# Gallus gallus NP_001278335.1 (aminolevulinate dehydratase)

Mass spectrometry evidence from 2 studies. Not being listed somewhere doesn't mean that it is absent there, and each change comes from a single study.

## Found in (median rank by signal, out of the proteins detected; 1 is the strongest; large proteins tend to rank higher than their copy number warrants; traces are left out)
upper beak epithelium — rank 510 of 1500 (1 study)
egg tooth — rank 550 of 1400 (1 study)
DF-1 cells — rank 1900 of 2800 (1 study)
DF-1 cells (Gallus gallus with Infectious bursal disease virus) — rank 1900 of 2900 (1 study)